## Saccharomyces cerevisiae MRPL17, Large ribosomal subunit protein mL46 [P36528]

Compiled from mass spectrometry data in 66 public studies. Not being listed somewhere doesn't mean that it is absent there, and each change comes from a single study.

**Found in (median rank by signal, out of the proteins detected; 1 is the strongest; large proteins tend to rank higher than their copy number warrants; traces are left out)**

cultured cells	no. 1500 of 3500 (51 studies, middle half 1200 to 1900)
colonies	no. 1600 of 2500 (1 study)

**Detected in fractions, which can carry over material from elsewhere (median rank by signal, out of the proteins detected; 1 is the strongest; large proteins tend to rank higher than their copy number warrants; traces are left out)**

cultured cells, 3,000 g pellet	no. 430 of 3900 (1 study)
cultured cells, 1,000 g pellet	no. 480 of 3900 (1 study)
cultured cells, mitochondria	no. 420 of 2600 (7 studies, 150 to 500)
cultured cells, vacuoles	no. 380 of 2100 (1 study)
cultured cells, nucleus	no. 510 of 3400 (2 studies, 480 to 540)
cultured cells, crude membranes	no. 860 of 3500 (1 study)
cultured cells, 6,000 g pellet	no. 1000 of 4000 (1 study)

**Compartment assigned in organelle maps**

mitochondrion	yeast cells

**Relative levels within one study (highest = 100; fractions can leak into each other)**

fractions of cultured cells: 3,000 g pellet 100, 1,000 g pellet 78, 6,000 g pellet 25

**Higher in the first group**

Saccharomyces cerevisiae cells | ethanol vs glucose as carbon source, wild type | 1.5× (n=4)
whole cells of Saccharomyces cerevisiae strain BY4741 | oleate vs glucose as carbon source | 2× (n=4)

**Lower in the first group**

soluble fraction of Saccharomyces cerevisiae cultures | 42 °C for 30 min then recovery at 25 °C vs 25 °C | 4.7× (n=3)
Saccharomyces cerevisiae chemostat cultures at dilution rate 0.2 per hour | nitrogen limitation (C/N 30) vs carbon limitation | 1.4× (n=2)
Saccharomyces cerevisiae chemostat cultures at dilution rate 0.2 per hour | nitrogen limitation (C/N 50) vs carbon limitation | 1.9× (n=2)
BY4741 yeast cells | NatA knockout vs wild type, both grown on glycerol | 5.8× (n=3)
Saccharomyces cerevisiae cells grown in synthetic complete glucose medium | ups1Δ vs wild type | 1.6× (n=4)
Saccharomyces cerevisiae cells | 42 °C for 60 min vs 25 °C, Hsf1-depleted Msn2/4-deleted cells | 2.1× (n=3)
mitochondria isolated from Saccharomyces cerevisiae YPH499 cells | 37 °C vs 23 °C in wild type | 1.6× (n=4)

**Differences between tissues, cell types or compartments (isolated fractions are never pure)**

high-speed sedimentation fractions of cross-linked lysate of Saccharomyces cerevisiae cells expressing Myc-tagged Tpk3 | pellet vs supernatant fraction, unstressed | 5.6× higher (n=3)